== Proteins captured by an alkyne-tagged sofosbuvir probe (200 µM) versus DMSO in human HEK293T cells ==

Sofosbuvir, a hepatitis C drug, is a phosphoramidate prodrug. Inside cells it is converted to a uridine monophosphate analogue and then to an active triphosphate that blocks the viral RNA polymerase. Here HEK293T cells were fed a clickable, alkyne-tagged version of the drug at the higher of two doses, or DMSO. Probe-labelled proteins were then pulled down and measured by label-free mass spectrometry.

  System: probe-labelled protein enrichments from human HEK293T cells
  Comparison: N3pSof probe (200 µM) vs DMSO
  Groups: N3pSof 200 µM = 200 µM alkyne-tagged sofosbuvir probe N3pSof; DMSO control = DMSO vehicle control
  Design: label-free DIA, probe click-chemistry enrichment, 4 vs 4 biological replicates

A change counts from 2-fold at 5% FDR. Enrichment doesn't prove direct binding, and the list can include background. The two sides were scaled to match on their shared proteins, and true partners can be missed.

Of 6260 proteins tested, 72 were enriched.

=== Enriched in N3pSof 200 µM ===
Prostaglandin E synthase 2 (PTGES2): 68×, 4/4 agree; Carboxylesterase 3 (CES3): 39×, 4/4 agree; Cathepsin B (CTSB): 26×, 4/4 agree; Androgen-induced gene 1 protein (AIG1): 22×, 4/4 agree; Monoacylglycerol lipase ABHD6 (ABHD6): 18×, 4/4 agree; Carboxypeptidase (B3KW79): 18×, 4/4 agree; Lysosomal protective protein (CTSA): 12×, 4/4 agree; Cathepsin L2 (CTSV): 12×, 4/4 agree; Craniofacial development protein 1 (CFDP1): 11×, 4/4 agree; Hormone-sensitive lipase (LIPE): 11×, 4/4 agree; Bis(monoacylglycero)phosphate synthase CLN5 (CLN5): 10×, 4/4 agree; Cytochrome P450 2J2 (CYP2J2): 9.2×, 4/4 agree; Peroxiredoxin-like 2A (PRXL2A): 8.3×, 4/4 agree; N-sulphoglucosamine sulphohydrolase (SGSH): 8.2×, 4/4 agree; PEST proteolytic signal-containing nuclear protein (PCNP): 6.5×, 4/4 agree; Stathmin (STMN1): 6×, 4/4 agree; Protein disulfide-isomerase (P4HB): 5.9×, 4/4 agree; Dipeptidyl peptidase 1 (CTSC): 5.7×, 4/4 agree; Retinoid-inducible serine carboxypeptidase (SCPEP1): 5.5×, 4/4 agree; Lysosomal acid lipase/cholesteryl ester hydrolase (LIPA): 5.5×, 4/4 agree.
Programmed cell death protein 5 (PDCD5): 5.5×, 4/4 agree; Aldehyde dehydrogenase X, mitochondrial (ALDH1B1): 4.9×, 4/4 agree; NSFL1 cofactor p47 (NSFL1C): 4.6×, 4/4 agree; Glutathione S-transferase omega-1 (GSTO1): 4.5×, 4/4 agree; Alpha-mannosidase (Q59E90): 4.5×, 4/4 agree; Putative phospholipase B-like 2 (PLBD2): 4.3×, 4/4 agree; Cathepsin D (CTSD): 4.3×, 4/4 agree; Thioredoxin domain-containing protein 12 (TXNDC12): 3.7×, 4/4 agree; Lysosome membrane protein 2 (SCARB2): 3.6×, 4/4 agree; Transmembrane protein 106B (TMEM106B): 3.6×, 4/4 agree; 5'-3' exonuclease PLD3 (PLD3): 3.4×, 4/4 agree; Heme oxygenase 2 (HMOX2): 3.4×, 4/4 agree; Lysosomal acid phosphatase (ACP2): 3.2×, 4/4 agree; Tissue alpha-L-fucosidase (FUCA1): 3×, 4/4 agree; sn-1-specific diacylglycerol lipase ABHD11 (ABHD11): 3×, 4/4 agree; Scavenger receptor class B member 1 (SCARB1): 3×, 4/4 agree; Alpha-N-acetylglucosaminidase (NAGLU): 2.9×, 4/4 agree; Protein phosphatase methylesterase 1 (PPME1): 2.8×, 4/4 agree; Arfaptin-1 (ARFIP1): 2.6×, 4/4 agree; Deoxyribonuclease-2-alpha (C0LQF2): 2.6×, 4/4 agree.
Synapse-associated protein 1 (SYAP1): 2.6×, 4/4 agree; Secernin-3 (SCRN3): 2.5×, 4/4 agree; Perilipin-3 (PLIN3): 2.5×, 4/4 agree; Steroid receptor RNA activator 1 (SRA1): 2.5×, 4/4 agree; Lysosomal acid glucosylceramidase (GBA1): 2.4×, 4/4 agree; Epidermal growth factor receptor substrate 15-like 1 (EPS15L1): 2.4×, 4/4 agree; N-acetylglucosamine-6-sulfatase (GNS): 2.3×, 4/4 agree; Arfaptin-2 (ARFIP2): 2.3×, 4/4 agree; Interferon-related developmental regulator 1 (IFRD1): 2.2×, 4/4 agree; Mitochondrial glutamate carrier 1 (SLC25A22): 2.2×, 4/4 agree; Golgin subfamily A member 5 (GOLGA5): 2.1×, 4/4 agree; Dynactin subunit 2 (DCTN2): 2.1×, 4/4 agree; Nicastrin (NCSTN): 2×, 4/4 agree; HCLS1-associated protein X-1 (HAX1): 2×, 4/4 agree; Charged multivesicular body protein 4b (CHMP4B): 2×, 4/4 agree; ATP synthase F(1) complex subunit beta, mitochondrial (ATP5F1B): 2×, 4/4 agree.

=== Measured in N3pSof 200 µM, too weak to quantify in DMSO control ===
Ewing's tumor-associated antigen 1 (ETAA1): 4/4 replicates; Cocaine esterase (CES2): 4/4 replicates; Cathepsin F (CTSF): 4/4 replicates; Synaptosomal-associated protein 29 (SNAP29): 4/4 replicates; Alpha/beta-tubulin-N-acetyltransferase 9 (NAT9): 4/4 replicates; Acetylcholinesterase (ACHE): 4/4 replicates; 5'-AMP-activated protein kinase subunit beta-2 (PRKAB2): 4/4 replicates; Lysosomal phospholipase A and acyltransferase (PLA2G15): 4/4 replicates; Protein CDV3 homolog (CDV3): 4/4 replicates; Mammalian ependymin-related protein 1 (EPDR1): 4/4 replicates; Patatin-like phospholipase domain-containing protein 4 (PNPLA4): 4/4 replicates; Proline-rich protein PRCC (PRCC): 4/4 replicates; GTP:AMP phosphotransferase AK3, mitochondrial (AK3): 4/4 replicates; Uncharacterized aarF domain-containing protein kinase 2 (ADCK2): 4/4 replicates; Ubiquitin-associated protein 1 (UBAP1): 4/4 replicates.
Epididymis-specific alpha-mannosidase (MAN2B2): 4/4 replicates.

The capture is dominated by hydrolytic enzymes, among them carboxylesterases, ABHD6, hormone-sensitive lipase, lysosomal acid lipase and several cathepsins (B, L2, C, D, F). Lysosomal proteins such as CLN5, SCARB2 and SGSH also feature. Enzymes that activate ProTides, such as CTSA and carboxylesterases, may be captured as well as any true substrates of protein modification.